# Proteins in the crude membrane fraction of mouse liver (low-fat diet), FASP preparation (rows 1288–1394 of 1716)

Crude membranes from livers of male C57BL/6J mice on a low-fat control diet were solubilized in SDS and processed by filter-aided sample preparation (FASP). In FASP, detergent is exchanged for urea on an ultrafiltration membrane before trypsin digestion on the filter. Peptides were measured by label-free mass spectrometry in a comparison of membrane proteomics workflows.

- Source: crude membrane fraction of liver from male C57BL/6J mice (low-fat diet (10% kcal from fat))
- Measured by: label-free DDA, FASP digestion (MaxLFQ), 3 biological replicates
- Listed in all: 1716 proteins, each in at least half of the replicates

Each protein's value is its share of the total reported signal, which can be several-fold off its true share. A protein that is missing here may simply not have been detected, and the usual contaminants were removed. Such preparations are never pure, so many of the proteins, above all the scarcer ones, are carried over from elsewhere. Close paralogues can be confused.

{"symbol": "Ppp5c", "protein": "Serine/threonine-protein phosphatase 5", "amount (ppm)": 57, "detected in": "2/3", "known location": "nucleus and cytoplasm"}
{"symbol": "Srp68", "protein": "Signal recognition particle subunit SRP68", "amount (ppm)": 57, "detected in": "2/3", "known location": "cytoplasm and nucleus"}
{"symbol": "Sptbn1", "protein": "Spectrin beta chain, non-erythrocytic 1", "amount (ppm)": 57, "detected in": "3/3", "known location": "cytoplasm and cytoskeleton"}
{"symbol": "Dctn2", "protein": "Dynactin subunit 2", "amount (ppm)": 57, "detected in": "3/3", "known location": "cytoplasm and cytoskeleton"}
{"symbol": "Lima1", "protein": "LIM domain and actin-binding protein 1", "amount (ppm)": 57, "detected in": "3/3", "known location": "cytoplasm and cell junction"}
{"symbol": "Blmh", "protein": "Bleomycin hydrolase", "amount (ppm)": 57, "detected in": "2/3", "known location": "cytoplasm and cytoplasmic granule"}
{"symbol": "Gsn", "protein": "Gelsolin", "amount (ppm)": 56, "detected in": "3/3", "known location": "cytoplasm and cytoskeleton"}
{"symbol": "Itga1", "protein": "Integrin alpha-1", "amount (ppm)": 56, "detected in": "2/3", "known location": "membrane"}
{"symbol": "Akr1e2", "protein": "1,5-anhydro-D-fructose reductase", "amount (ppm)": 56, "detected in": "2/3", "known location": "cytoplasm"}
{"symbol": "Ssb", "protein": "Lupus La protein homolog", "amount (ppm)": 56, "detected in": "3/3", "known location": "nucleus"}
{"symbol": "Pam16", "protein": "Mitochondrial import inner membrane translocase subunit TIM16", "amount (ppm)": 56, "detected in": "2/3", "known location": "mitochondrion"}
{"symbol": "Gmps", "protein": "GMP synthase [glutamine-hydrolyzing]", "amount (ppm)": 56, "detected in": "2/3", "known location": "cytoplasm and cytosol"}
{"symbol": "Emc8", "protein": "ER membrane protein complex subunit 8", "amount (ppm)": 56, "detected in": "3/3", "known location": "endoplasmic reticulum"}
{"symbol": "Tbca", "protein": "Tubulin-specific chaperone A", "amount (ppm)": 54, "detected in": "3/3", "known location": "cytoplasm and cytoskeleton"}
{"symbol": "Sugt1", "protein": "Protein SGT1 homolog", "amount (ppm)": 54, "detected in": "2/3", "known location": "cytoplasm and nucleus"}
{"symbol": "Agpat2", "protein": "1-acyl-sn-glycerol-3-phosphate acyltransferase beta", "amount (ppm)": 54, "detected in": "2/3", "known location": "endoplasmic reticulum"}
{"symbol": "Khsrp", "protein": "Far upstream element-binding protein 2", "amount (ppm)": 54, "detected in": "3/3", "known location": "nucleus and cytoplasm"}
{"symbol": "Slc25a23", "protein": "Mitochondrial adenyl nucleotide antiporter SLC25A23", "amount (ppm)": 54, "detected in": "3/3", "known location": "mitochondrion"}
{"symbol": "Rac1", "protein": "Ras-related C3 botulinum toxin substrate 1", "amount (ppm)": 54, "detected in": "2/3", "known location": "cell membrane and melanosome"}
{"symbol": "Gsdmd", "protein": "Gasdermin-D", "amount (ppm)": 54, "detected in": "3/3", "known location": "cytoplasm and cytosol"}
{"symbol": "Hspg2", "protein": "Basement membrane-specific heparan sulfate proteoglycan core protein", "amount (ppm)": 54, "detected in": "3/3", "known location": "secreted and extracellular space"}
{"symbol": "Sf3b4", "protein": "Splicing factor 3B subunit 4", "amount (ppm)": 53, "detected in": "2/3", "known location": "nucleus"}
{"symbol": "Cp", "protein": "Ceruloplasmin", "amount (ppm)": 53, "detected in": "3/3", "known location": "secreted"}
{"symbol": "Mtch1", "protein": "Mitochondrial carrier homolog 1", "amount (ppm)": 53, "detected in": "3/3", "known location": "mitochondrion"}
{"symbol": "Ap1g1", "protein": "AP-1 complex subunit gamma-1", "amount (ppm)": 53, "detected in": "3/3", "known location": "Golgi and cytoplasmic vesicle"}
{"symbol": "Tubb5", "protein": "Tubulin beta-5 chain", "amount (ppm)": 53, "detected in": "3/3", "known location": "cytoplasm and cytoskeleton"}
{"symbol": "Tor1aip1", "protein": "Torsin-1A-interacting protein 1", "amount (ppm)": 52, "detected in": "2/3", "known location": "nucleus"}
{"symbol": "Ido2", "protein": "Indoleamine 2,3-dioxygenase 2", "amount (ppm)": 52, "detected in": "3/3", "known location": ""}
{"symbol": "Mpst", "protein": "3-mercaptopyruvate sulfurtransferase", "amount (ppm)": 52, "detected in": "2/3", "known location": "cytoplasm and mitochondrion"}
{"symbol": "Nhp2", "protein": "H/ACA ribonucleoprotein complex subunit 2", "amount (ppm)": 52, "detected in": "2/3", "known location": "nucleus and nucleolus"}
{"symbol": "Emc7", "protein": "Endoplasmic reticulum membrane protein complex subunit 7", "amount (ppm)": 52, "detected in": "2/3", "known location": "endoplasmic reticulum"}
{"symbol": "Fkbp8", "protein": "Peptidyl-prolyl cis-trans isomerase FKBP8", "amount (ppm)": 52, "detected in": "3/3", "known location": "mitochondrion"}
{"symbol": "Aox1", "protein": "Aldehyde oxidase 1", "amount (ppm)": 52, "detected in": "2/3", "known location": "cytoplasm"}
{"symbol": "Rps29", "protein": "Small ribosomal subunit protein uS14", "amount (ppm)": 51, "detected in": "2/3", "known location": "cytoplasm and cytosol"}
{"symbol": "Itga5", "protein": "Integrin alpha-5", "amount (ppm)": 51, "detected in": "2/3", "known location": "cell membrane and cell junction"}
{"symbol": "C4b", "protein": "Complement C4-B", "amount (ppm)": 51, "detected in": "3/3", "known location": "secreted and cell surface"}
{"symbol": "Map4", "protein": "Microtubule-associated protein 4", "amount (ppm)": 51, "detected in": "3/3", "known location": "cytoplasm and cytoskeleton"}
{"symbol": "Vtn", "protein": "Vitronectin", "amount (ppm)": 51, "detected in": "3/3", "known location": "secreted and extracellular space"}
{"symbol": "Acad10", "protein": "Acyl-CoA dehydrogenase family member 10", "amount (ppm)": 51, "detected in": "2/3", "known location": ""}
{"symbol": "Mrpl19", "protein": "Large ribosomal subunit protein bL19m", "amount (ppm)": 51, "detected in": "2/3", "known location": "mitochondrion"}
{"symbol": "Eif2b5", "protein": "Translation initiation factor eIF2B subunit epsilon", "amount (ppm)": 51, "detected in": "2/3", "known location": "cytoplasm and cytosol"}
{"symbol": "Picalm", "protein": "Phosphatidylinositol-binding clathrin assembly protein", "amount (ppm)": 51, "detected in": "3/3", "known location": "cell membrane and membrane"}
{"symbol": "Dusp3", "protein": "Dual specificity protein phosphatase 3", "amount (ppm)": 50, "detected in": "3/3", "known location": "nucleus and cytoplasm"}
{"symbol": "Copg2", "protein": "Coatomer subunit gamma-2", "amount (ppm)": 50, "detected in": "3/3", "known location": "cytoplasm and cytosol"}
{"symbol": "Ndufaf3", "protein": "NADH dehydrogenase [ubiquinone] 1 alpha subcomplex assembly factor 3", "amount (ppm)": 50, "detected in": "2/3", "known location": "nucleus and mitochondrion"}
{"symbol": "Eea1", "protein": "Early endosome antigen 1", "amount (ppm)": 50, "detected in": "3/3", "known location": "cytoplasm and early endosome membrane"}
{"symbol": "Itpa", "protein": "Inosine triphosphate pyrophosphatase", "amount (ppm)": 50, "detected in": "3/3", "known location": "cytoplasm"}
{"symbol": "Asph", "protein": "Aspartyl/asparaginyl beta-hydroxylase", "amount (ppm)": 50, "detected in": "2/3", "known location": "endoplasmic reticulum and sarcoplasmic reticulum membrane"}
{"symbol": "Cisd3", "protein": "CDGSH iron-sulfur domain-containing protein 3, mitochondrial", "amount (ppm)": 50, "detected in": "3/3", "known location": "mitochondrion"}
{"symbol": "Srp54", "protein": "Signal recognition particle subunit SRP54", "amount (ppm)": 50, "detected in": "2/3", "known location": "nucleus and cytoplasm"}
{"symbol": "Gfus", "protein": "GDP-L-fucose synthase", "amount (ppm)": 49, "detected in": "3/3", "known location": ""}
{"symbol": "Ugt3a1", "protein": "UDP-glucuronosyltransferase 3A1", "amount (ppm)": 49, "detected in": "2/3", "known location": "membrane"}
{"symbol": "Crip2", "protein": "Cysteine-rich protein 2", "amount (ppm)": 49, "detected in": "2/3", "known location": ""}
{"symbol": "Stx12", "protein": "Syntaxin-12", "amount (ppm)": 49, "detected in": "2/3", "known location": "endosome membrane and Golgi"}
{"symbol": "Hnrnpa0", "protein": "Heterogeneous nuclear ribonucleoprotein A0", "amount (ppm)": 49, "detected in": "2/3", "known location": "nucleus"}
{"symbol": "C2cd2", "protein": "C2 domain-containing protein 2", "amount (ppm)": 48, "detected in": "2/3", "known location": "membrane"}
{"symbol": "Dpp3", "protein": "Dipeptidyl peptidase 3", "amount (ppm)": 48, "detected in": "3/3", "known location": "cytoplasm and cytosol"}
{"symbol": "Mrps7", "protein": "Small ribosomal subunit protein uS7m", "amount (ppm)": 47, "detected in": "2/3", "known location": "mitochondrion"}
{"symbol": "Nfs1", "protein": "Cysteine desulfurase", "amount (ppm)": 47, "detected in": "3/3", "known location": "mitochondrion"}
{"symbol": "Uggt1", "protein": "UDP-glucose:glycoprotein glucosyltransferase 1", "amount (ppm)": 47, "detected in": "2/3", "known location": "endoplasmic reticulum"}
{"symbol": "Pafah1b1", "protein": "Platelet-activating factor acetylhydrolase IB subunit beta", "amount (ppm)": 47, "detected in": "2/3", "known location": "cytoplasm and cytoskeleton"}
{"symbol": "Ehd3", "protein": "EH domain-containing protein 3", "amount (ppm)": 47, "detected in": "2/3", "known location": "recycling endosome membrane and cell membrane"}
{"symbol": "Dhx15", "protein": "ATP-dependent RNA helicase DHX15", "amount (ppm)": 47, "detected in": "3/3", "known location": "nucleus and nucleolus"}
{"symbol": "Lsm8", "protein": "U6 snRNA-associated Sm-like protein LSm8", "amount (ppm)": 47, "detected in": "2/3", "known location": "nucleus"}
{"symbol": "Qars1", "protein": "Glutamine--tRNA ligase", "amount (ppm)": 47, "detected in": "2/3", "known location": "cytoplasm and cytosol"}
{"symbol": "Myo1b", "protein": "Unconventional myosin-Ib", "amount (ppm)": 47, "detected in": "3/3", "known location": ""}
{"symbol": "Igtp", "protein": "Immunity-related GTPase family M protein 3", "amount (ppm)": 47, "detected in": "2/3", "known location": "endoplasmic reticulum and cytoplasmic vesicle membrane"}
{"symbol": "Ddx39b", "protein": "Spliceosome RNA helicase Ddx39b", "amount (ppm)": 47, "detected in": "3/3", "known location": "nucleus and cytoplasm"}
{"symbol": "Dhtkd1", "protein": "2-oxoadipate dehydrogenase complex component E1", "amount (ppm)": 46, "detected in": "3/3", "known location": "mitochondrion"}
{"symbol": "Srp14", "protein": "Signal recognition particle 14 kDa protein", "amount (ppm)": 46, "detected in": "2/3", "known location": "cytoplasm"}
{"symbol": "Tardbp", "protein": "TAR DNA-binding protein 43", "amount (ppm)": 46, "detected in": "3/3", "known location": "nucleus and cytoplasm"}
{"symbol": "Mrpl37", "protein": "Large ribosomal subunit protein mL37", "amount (ppm)": 46, "detected in": "3/3", "known location": "mitochondrion"}
{"symbol": "Hebp1", "protein": "Heme-binding protein 1", "amount (ppm)": 46, "detected in": "2/3", "known location": "cytoplasm"}
{"symbol": "Sf3b6", "protein": "Splicing factor 3B subunit 6", "amount (ppm)": 46, "detected in": "2/3", "known location": "nucleus"}
{"symbol": "Sf3b1", "protein": "Splicing factor 3B subunit 1", "amount (ppm)": 45, "detected in": "2/3", "known location": "nucleus"}
{"symbol": "Phkb", "protein": "Phosphorylase b kinase regulatory subunit beta", "amount (ppm)": 45, "detected in": "2/3", "known location": "cell membrane"}
{"symbol": "Pex1", "protein": "Peroxisomal ATPase PEX1", "amount (ppm)": 45, "detected in": "2/3", "known location": "cytoplasm and cytosol"}
{"symbol": "Pygb", "protein": "Glycogen phosphorylase, brain form", "amount (ppm)": 45, "detected in": "3/3", "known location": ""}
{"symbol": "Pfkl", "protein": "ATP-dependent 6-phosphofructokinase, liver type", "amount (ppm)": 45, "detected in": "2/3", "known location": "cytoplasm"}
{"symbol": "Slc25a45", "protein": "Solute carrier family 25 member 45", "amount (ppm)": 45, "detected in": "2/3", "known location": "mitochondrion"}
{"symbol": "Rab6a", "protein": "Ras-related protein Rab-6A", "amount (ppm)": 44, "detected in": "3/3", "known location": "Golgi and cytoplasmic vesicle"}
{"symbol": "Dgat1", "protein": "Diacylglycerol O-acyltransferase 1", "amount (ppm)": 44, "detected in": "3/3", "known location": "endoplasmic reticulum"}
{"symbol": "Cyp8b1", "protein": "7-alpha-hydroxycholest-4-en-3-one 12-alpha-hydroxylase", "amount (ppm)": 44, "detected in": "3/3", "known location": "endoplasmic reticulum and microsome membrane"}
{"symbol": "Agxt", "protein": "Alanine--glyoxylate aminotransferase", "amount (ppm)": 43, "detected in": "2/3", "known location": "peroxisome and mitochondrion"}
{"symbol": "Snx6", "protein": "Sorting nexin-6", "amount (ppm)": 43, "detected in": "2/3", "known location": "early endosome membrane and cytoplasmic vesicle"}
{"symbol": "Rtn4ip1", "protein": "NAD(P)H oxidoreductase RTN4IP1, mitochondrial", "amount (ppm)": 43, "detected in": "3/3", "known location": "mitochondrion"}
{"symbol": "Ddx19a", "protein": "ATP-dependent RNA helicase DDX19A", "amount (ppm)": 43, "detected in": "2/3", "known location": "cytoplasm and nucleus"}
{"symbol": "Ptcd3", "protein": "Small ribosomal subunit protein mS39", "amount (ppm)": 42, "detected in": "2/3", "known location": "mitochondrion"}
{"symbol": "Cldn3", "protein": "Claudin-3", "amount (ppm)": 41, "detected in": "2/3", "known location": "cell junction and tight junction"}
{"symbol": "Rpe", "protein": "Ribulose-phosphate 3-epimerase", "amount (ppm)": 41, "detected in": "3/3", "known location": ""}
{"symbol": "Caprin1", "protein": "Caprin-1", "amount (ppm)": 41, "detected in": "3/3", "known location": "cytoplasm and cytoplasmic ribonucleoprotein granule"}
{"symbol": "Carhsp1", "protein": "Calcium-regulated heat stable protein 1", "amount (ppm)": 41, "detected in": "3/3", "known location": "cytoplasm and p-body"}
{"symbol": "Q5EBG8", "protein": "Uncharacterized protein C1orf50 homolog", "amount (ppm)": 41, "detected in": "2/3", "known location": ""}
{"symbol": "Sbds", "protein": "Ribosome maturation protein SBDS", "amount (ppm)": 41, "detected in": "2/3", "known location": "cytoplasm and nucleus"}
{"symbol": "Acp1", "protein": "Low molecular weight phosphotyrosine protein phosphatase", "amount (ppm)": 41, "detected in": "3/3", "known location": "cytoplasm"}
{"symbol": "Gspt1", "protein": "Eukaryotic peptide chain release factor GTP-binding subunit ERF3A", "amount (ppm)": 41, "detected in": "3/3", "known location": ""}
{"symbol": "Gdi1", "protein": "Rab GDP dissociation inhibitor alpha", "amount (ppm)": 41, "detected in": "3/3", "known location": "cytoplasm and Golgi"}
{"symbol": "Ppm1b", "protein": "Protein phosphatase 1B", "amount (ppm)": 40, "detected in": "2/3", "known location": "cytoplasm and cytosol"}
{"symbol": "Gnb1", "protein": "Guanine nucleotide-binding protein G(I)/G(S)/G(T) subunit beta-1", "amount (ppm)": 40, "detected in": "3/3", "known location": ""}
{"symbol": "Uso1", "protein": "General vesicular transport factor p115", "amount (ppm)": 40, "detected in": "2/3", "known location": "cytoplasm and cytosol"}
{"symbol": "Maip1", "protein": "m-AAA protease-interacting protein 1, mitochondrial", "amount (ppm)": 40, "detected in": "2/3", "known location": "mitochondrion"}
{"symbol": "Flad1", "protein": "FAD synthase", "amount (ppm)": 40, "detected in": "3/3", "known location": "cytoplasm"}
{"symbol": "Scfd1", "protein": "Sec1 family domain-containing protein 1", "amount (ppm)": 40, "detected in": "3/3", "known location": "cytoplasm and endoplasmic reticulum"}
{"symbol": "Necap1", "protein": "Adaptin ear-binding coat-associated protein 1", "amount (ppm)": 40, "detected in": "2/3", "known location": "cytoplasmic vesicle and clathrin-coated vesicle membrane"}
{"symbol": "Cops4", "protein": "COP9 signalosome complex subunit 4", "amount (ppm)": 40, "detected in": "2/3", "known location": "cytoplasm and nucleus"}
{"symbol": "Luc7l2", "protein": "Putative RNA-binding protein Luc7-like 2", "amount (ppm)": 40, "detected in": "3/3", "known location": "nucleus and nucleoplasm"}
{"symbol": "Pacsin3", "protein": "Protein kinase C and casein kinase II substrate protein 3", "amount (ppm)": 40, "detected in": "3/3", "known location": "cytoplasm and cell membrane"}